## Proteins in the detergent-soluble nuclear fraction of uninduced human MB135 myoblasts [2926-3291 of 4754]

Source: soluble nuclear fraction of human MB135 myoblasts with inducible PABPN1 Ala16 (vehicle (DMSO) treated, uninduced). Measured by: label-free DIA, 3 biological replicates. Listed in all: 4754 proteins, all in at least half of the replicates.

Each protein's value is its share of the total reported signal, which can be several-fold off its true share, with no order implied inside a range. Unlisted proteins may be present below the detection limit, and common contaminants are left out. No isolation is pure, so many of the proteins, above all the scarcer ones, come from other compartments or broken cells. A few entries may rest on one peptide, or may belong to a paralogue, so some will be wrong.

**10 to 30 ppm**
ABCC1: annotated in: cell membrane and basolateral cell membrane; ABCD1: annotated in: peroxisome and mitochondrion; ABHD10: annotated in: mitochondrion; ABI1: annotated in: cytoplasm and nucleus; ACBD3: annotated in: Golgi and mitochondrion; ACTG1: annotated in: cytoplasm and cytoskeleton; ACTR6: annotated in: cytoplasm and cytoskeleton; ADAMTSL1: annotated in: secreted and extracellular space; ADSS2: annotated in: cytoplasm and mitochondrion; AFAP1L1: annotated in: cytoplasm and cell projection; AFF4: annotated in: nucleus and chromosome; AIMP1: annotated in: nucleus and cytoplasm; ALDH4A1: annotated in: mitochondrion; ALDH6A1: annotated in: mitochondrion; ALG3: annotated in: endoplasmic reticulum; ANAPC5: annotated in: nucleus and cytoplasm; ANGPTL2: annotated in: secreted; AP1G1: annotated in: Golgi and cytoplasmic vesicle; AP3B1: annotated in: cytoplasmic vesicle and clathrin-coated vesicle membrane; AP3D1: annotated in: cytoplasm and Golgi; AP3S1: annotated in: Golgi and cytoplasmic vesicle membrane; APOE: annotated in: secreted and extracellular space; ARFIP1: annotated in: Golgi; ARHGEF12: annotated in: cytoplasm and membrane; ARHGEF6: annotated in: cell projection and lamellipodium; ARMCX3: annotated in: mitochondrion and cytoplasm; ASMTL; ATAD2/ATAD2B: annotated in: nucleus; ATP2C1: annotated in: Golgi.
ATP6V0A2: annotated in: cell membrane and endosome membrane; BABAM2: annotated in: cytoplasm and nucleus; BANP: annotated in: nucleus and cytoplasm; BCL6: annotated in: nucleus; BMP2K: annotated in: nucleus; BOLA2: annotated in: cytoplasm and nucleus; BPNT2: annotated in: Golgi; BRCC3: annotated in: nucleus and cytoplasm; BRMS1: annotated in: nucleus and cytoplasm; BRMS1L: annotated in: nucleus; BUD23: annotated in: nucleus and nucleoplasm; C8orf33; C8orf82; C9orf78: annotated in: nucleus and chromosome; CACTIN: annotated in: nucleus and cytoplasm; CAD: annotated in: cytoplasm and nucleus; CALCOCO2: annotated in: cytoplasm and perinuclear region; CAPN5; CASP3: annotated in: cytoplasm; CBX7: annotated in: nucleus; CC2D1A: annotated in: cytoplasm and nucleus; CDCA2: annotated in: nucleus; CDK12: annotated in: nucleus; CDS2: annotated in: endoplasmic reticulum; CEP170: annotated in: cytoplasm and cytoskeleton; CHAF1B: annotated in: nucleus and cytoplasm; CHID1: annotated in: secreted and lysosome; CHMP1A: annotated in: cytoplasm and endosome membrane; CHMP5: annotated in: cytoplasm and cytosol.
CLASP1: annotated in: cytoplasm and cytoskeleton; CLDND1: annotated in: cell junction and tight junction; CLPB: annotated in: mitochondrion; CLPTM1: annotated in: membrane; CMPK1: annotated in: nucleus and cytoplasm; CNOT11: annotated in: cytoplasm and nucleus; CNOT9: annotated in: nucleus and cytoplasm; CNPY3: annotated in: endoplasmic reticulum; COASY: annotated in: cytoplasm and mitochondrion; COL22A1: annotated in: secreted and extracellular space; COPS6: annotated in: nucleus and cytoplasm; CORO7: annotated in: Golgi and cytoplasmic vesicle; CRAT: annotated in: endoplasmic reticulum and peroxisome; CRK: annotated in: cytoplasm and cell membrane; CRYBG1; CSNK2A2: annotated in: nucleus and cytoplasm; CTPS1: annotated in: cytoplasm and cytosol; CUL1; CUL2: annotated in: nucleus; CZIB; DAPK1: annotated in: cytoplasm and cytoskeleton; DARS2: annotated in: mitochondrion; DCTN4: annotated in: cytoplasm and cytoskeleton; DCTN5: annotated in: cytoplasm and cytoskeleton; DDA1; DERA: annotated in: cytoplasm and cytoplasmic granule; DGCR8: annotated in: nucleus and nucleolus; DHRS7B: annotated in: endoplasmic reticulum; DHX38: annotated in: nucleus.
DIABLO: annotated in: mitochondrion and cytoplasm; DIXDC1: annotated in: cell junction and focal adhesion; DLG1: annotated in: cell membrane and basolateral cell membrane; DLGAP5: annotated in: nucleus and cytoplasm; DNAJC7: annotated in: cytoplasm and nucleus; DUSP3: annotated in: nucleus and cytoplasm; ECI1: annotated in: mitochondrion; ECM1: annotated in: secreted and extracellular space; ECPAS: annotated in: endoplasmic reticulum and endosome; EED: annotated in: nucleus and chromosome; EHBP1L1: annotated in: endosome; ELF1: annotated in: nucleus; ELOA: annotated in: nucleus; EMC3: annotated in: endoplasmic reticulum; EMSY: annotated in: nucleus; ENO3: annotated in: cytoplasm; ENOPH1: annotated in: cytoplasm and nucleus; EOGT: annotated in: endoplasmic reticulum; EPS15: annotated in: cytoplasm and cell membrane; EPS15L1: annotated in: cell membrane and nucleus; ERC1: annotated in: cytoplasm and cytoskeleton; ERCC4: annotated in: nucleus and chromosome; ERGIC3: annotated in: endoplasmic reticulum and Golgi; ERI3; ESF1: annotated in: nucleus and nucleolus; EXOC3: annotated in: cytoplasm and perinuclear region; EXOC8: annotated in: cytoplasm and perinuclear region; EZH2: annotated in: nucleus; FAH.
FAM114A1: annotated in: cytoplasm; FAM50A: annotated in: nucleus; FGD4: annotated in: cytoplasm and cytoskeleton; FKBP7: annotated in: endoplasmic reticulum; FLVCR2: annotated in: cell membrane and mitochondrion; FOXO3: annotated in: cytoplasm and cytosol; FUT8: annotated in: Golgi; GAMT; GAPVD1: annotated in: membrane and endosome; GATAD1: annotated in: nucleus; GEMIN5: annotated in: nucleus and nucleoplasm; GFPT2; GMPPB: annotated in: cytoplasm; GNA13: annotated in: cell membrane and melanosome; GNAI1: annotated in: nucleus and cytoplasm; GNPNAT1: annotated in: Golgi and endosome membrane; GPKOW: annotated in: nucleus; GSK3B: annotated in: cytoplasm and nucleus; GTF2F1: annotated in: nucleus; GTF2F2: annotated in: nucleus; HARS1: annotated in: cytoplasm; HCCS: annotated in: mitochondrion and membrane; HDAC6: annotated in: cytoplasm and cytoskeleton; HDHD5; HMOX1: annotated in: endoplasmic reticulum; HOOK3: annotated in: cytoplasm and cytoskeleton; HS2ST1: annotated in: Golgi; IDH3B: annotated in: mitochondrion; IGFBP7: annotated in: secreted.
IMPA1: annotated in: cytoplasm; ING3: annotated in: nucleus; INO80C: annotated in: nucleus; IPO9: annotated in: cytoplasm and nucleus; IRS2: annotated in: cytoplasm and cytosol; ITCH: annotated in: cell membrane and cytoplasm; ITPA: annotated in: cytoplasm; JADE1: annotated in: nucleus and chromosome; KAT8: annotated in: nucleus and chromosome; KCTD18; KDM1B: annotated in: nucleus and chromosome; KDM2B: annotated in: nucleus and nucleolus; KIF18B: annotated in: nucleus and cytoplasm; KIF4A: annotated in: nucleus and cytoplasm; KLHL7: annotated in: nucleus and cytoplasm; KMT2D: annotated in: nucleus; LAMA3: annotated in: secreted and extracellular space; LAMA5: annotated in: secreted and extracellular space; LANCL2: annotated in: nucleus and cytoplasm; LENG8; LIN7C: annotated in: cell membrane and basolateral cell membrane; LNPEP: annotated in: cell membrane and secreted; LRRC41; LRRFIP1: annotated in: nucleus and cytoplasm; LTBP2: annotated in: secreted and extracellular space; LYN: annotated in: cell membrane and nucleus; LZTS1: annotated in: cytoplasm and cell membrane; LZTS2: annotated in: cytoplasm and cytoskeleton; M6PR: annotated in: lysosome.
MAFF: annotated in: nucleus; MAGED2; MAP1B/MAP1A: annotated in: cytoplasm and cytoskeleton; MAP1LC3B2/MAP1LC3B: annotated in: cytoplasmic vesicle and autophagosome membrane; MAP3K20: annotated in: cytoplasm and nucleus; MBTD1/L3MBTL2: annotated in: nucleus and chromosome; ME2: annotated in: mitochondrion; MED13L: annotated in: nucleus; MED22: annotated in: nucleus; MEF2D: annotated in: nucleus; MERTK: annotated in: cell membrane; MGA: annotated in: nucleus; MGMT: annotated in: nucleus; MICALL2: annotated in: cell membrane and cell junction; MIOS: annotated in: lysosome; MIS12: annotated in: chromosome and centromere; MLPH: annotated in: cytoplasm; MMUT: annotated in: mitochondrion and cytoplasm; MRPL11: annotated in: mitochondrion; MRPL23: annotated in: mitochondrion; MRPL38: annotated in: mitochondrion; MRPL40: annotated in: mitochondrion; MRPL50: annotated in: mitochondrion; MRPS21: annotated in: mitochondrion; MRPS22: annotated in: mitochondrion; MRPS23: annotated in: mitochondrion; MTPAP: annotated in: cytoplasm and mitochondrion; MTPN: annotated in: cytoplasm and nucleus; MUSK: annotated in: postsynaptic cell membrane.
MXRA8: annotated in: cell membrane and cell junction; MYBPH; NAE1: annotated in: cell membrane; NAT14: annotated in: membrane; NAXE: annotated in: mitochondrion and secreted; NCAPD3: annotated in: nucleus; NCOR1: annotated in: nucleus; NDUFAF2: annotated in: mitochondrion; NDUFB8: annotated in: mitochondrion; NELFA: annotated in: nucleus; NELFB: annotated in: nucleus; NIPSNAP1: annotated in: mitochondrion; NKAP: annotated in: nucleus; NKTR: annotated in: cell membrane; NMT2: annotated in: cytoplasm and membrane; NOB1: annotated in: nucleus; NPC1: annotated in: late endosome membrane and lysosome; NPM3: annotated in: nucleus and nucleolus; NSUN2: annotated in: nucleus and nucleolus; NUCB1: annotated in: Golgi and cytoplasm; NUCKS1: annotated in: nucleus and chromosome; NUDCD1: annotated in: cytoplasm and nucleus; NUDCD2: annotated in: chromosome and centromere; NUDT15; OAS3: annotated in: cytoplasm and nucleus; OPA1: annotated in: mitochondrion; ORC3: annotated in: nucleus and chromosome; OSGEP: annotated in: cytoplasm and nucleus; OVCA2.
P3H4: annotated in: endoplasmic reticulum; PANK4: annotated in: cytoplasm; PBX2: annotated in: nucleus; PCNT: annotated in: cytoplasm and cytoskeleton; PDE6D: annotated in: cytoplasm and cytosol; PDXK: annotated in: cytoplasm and cytosol; PEX14: annotated in: peroxisome; PFDN2: annotated in: nucleus and cytoplasm; PHIP: annotated in: nucleus; PIAS1: annotated in: nucleus and pml body; PIGU: annotated in: endoplasmic reticulum; PIP4K2B: annotated in: endoplasmic reticulum and cell membrane; PKNOX1: annotated in: nucleus; PLAA: annotated in: nucleus and cytoplasm; PLXNB2: annotated in: cell membrane; POFUT2: annotated in: endoplasmic reticulum and Golgi; POGLUT1: annotated in: endoplasmic reticulum; POLDIP2: annotated in: mitochondrion and nucleus; POLR3A: annotated in: nucleus and cytoplasm; POR: annotated in: endoplasmic reticulum; PPM1B/PPM1A: annotated in: cytoplasm and cytosol; PPP1R7: annotated in: nucleus; PREB: annotated in: endoplasmic reticulum and nucleus; PRKACB: annotated in: cytoplasm and cell membrane; PRKD1: annotated in: cytoplasm and cell membrane; PRPF38B: annotated in: nucleus; PRPSAP2; PSAP: annotated in: lysosome and secreted; PSD3: annotated in: cell membrane and cell projection.
PSMF1: annotated in: cytoplasm and endoplasmic reticulum; PTGFRN: annotated in: endoplasmic reticulum and Golgi; PTGR1: annotated in: cytoplasm; PTPN11: annotated in: cytoplasm and nucleus; PXDN: annotated in: secreted and extracellular space; PYCR1: annotated in: mitochondrion; RAB31/RAB22A: annotated in: Golgi and early endosome; RAB8B: annotated in: cell membrane and cytoplasmic vesicle; RBM45: annotated in: cytoplasm and nucleus; RDH14; REV3L: annotated in: nucleus; RFC1: annotated in: nucleus; RIC8A: annotated in: cytoplasm and cell cortex; RMDN2: annotated in: membrane and cytoplasm; RNPC3: annotated in: nucleus; ROMO1: annotated in: mitochondrion; RPAP3; RREB1: annotated in: nucleus; RRM1: annotated in: cytoplasm; RRM2: annotated in: cytoplasm and nucleus; RTCA: annotated in: nucleus and nucleoplasm; SAE1: annotated in: nucleus; SARS2: annotated in: mitochondrion; SCAI: annotated in: membrane and nucleus; SCML1: annotated in: nucleus; SCPEP1: annotated in: secreted; SCRN2; SDCBP: annotated in: cell junction and focal adhesion; SEC14L2: annotated in: cytoplasm and nucleus.
SEC24A: annotated in: cytoplasmic vesicle and copii-coated vesicle membrane; SELENOT: annotated in: endoplasmic reticulum; SEMA4C: annotated in: postsynaptic density membrane and cytoplasmic vesicle; SENP1: annotated in: nucleus and cytoplasm; SETD3: annotated in: cytoplasm and nucleus; SETD7: annotated in: nucleus and chromosome; SETDB1: annotated in: nucleus and cytoplasm; SIAE: annotated in: lysosome and cytoplasm; SIX4: annotated in: nucleus and cytoplasm; SKIC2: annotated in: nucleus and cytoplasm; SLC12A4: annotated in: cell membrane; SLC30A7: annotated in: Golgi and cytoplasmic vesicle; SLC4A1AP: annotated in: nucleus and cytoplasm; SLK: annotated in: cytoplasm; SMPD1: annotated in: lysosome and lipid droplet; SNAP29: annotated in: cytoplasm and Golgi; SNX17: annotated in: cytoplasm and early endosome; SPG11: annotated in: cytoplasm and cytosol; SPTLC1: annotated in: endoplasmic reticulum; SRP72: annotated in: cytoplasm and endoplasmic reticulum; SRPX: annotated in: cell surface; STAM: annotated in: cytoplasm and early endosome membrane; STAT3: annotated in: cytoplasm and nucleus; STK24: annotated in: cytoplasm and nucleus; STK39: annotated in: cytoplasm and nucleus; STXBP3: annotated in: cytoplasm and cytosol; SYNM: annotated in: cytoplasm and cytoskeleton; TADA1: annotated in: nucleus; TAF12: annotated in: nucleus.
TAF3: annotated in: nucleus; TAF5L: annotated in: nucleus; TAF6L: annotated in: nucleus; TAP2: annotated in: endoplasmic reticulum; TASOR2; TBC1D5: annotated in: endosome membrane and cytoplasmic vesicle; TBCD: annotated in: cell junction and tight junction; TBP: annotated in: nucleus; TENT4B: annotated in: nucleus and nucleolus; TIMM44: annotated in: mitochondrion; TM9SF1: annotated in: lysosome and cytoplasmic vesicle; TM9SF2: annotated in: endosome membrane and Golgi; TMEM47: annotated in: membrane and cell junction; TNFAIP2; TOMM34: annotated in: cytoplasm and mitochondrion; TRMT10C: annotated in: mitochondrion; TRMT2A: annotated in: cytoplasm and cytosol; TUBB1: annotated in: cytoplasm and cytoskeleton; TUBGCP3: annotated in: cytoplasm and cytoskeleton; UBA5: annotated in: cytoplasm and nucleus; UBA6; UBN2; UBTD1; UBXN1: annotated in: cytoplasm; UBXN7: annotated in: nucleus; UROD: annotated in: cytoplasm and cytosol; USP3: annotated in: nucleus and cytoplasm; USP36: annotated in: nucleus and nucleolus; UTP25: annotated in: nucleus and nucleolus.
VCAN: annotated in: secreted and extracellular space; VPS16: annotated in: late endosome membrane and lysosome; VWA8: annotated in: mitochondrion and peroxisome; WASF2: annotated in: cytoplasm and cytoskeleton; WASHC5: annotated in: cytoplasm and cytosol; WBP2: annotated in: cytoplasm and nucleus; WDR89; WFS1: annotated in: endoplasmic reticulum and cytoplasmic vesicle; XPNPEP3: annotated in: mitochondrion and cytoplasm; XPO5: annotated in: nucleus and cytoplasm; XRN1: annotated in: cytoplasm; ZBTB1: annotated in: nucleus and nucleoplasm; ZBTB7A: annotated in: nucleus; ZFX: annotated in: nucleus; ZMAT3: annotated in: nucleus and nucleolus; ZMYM3/ZMYM4: annotated in: nucleus; ZNF608; ZNF644: annotated in: nucleus.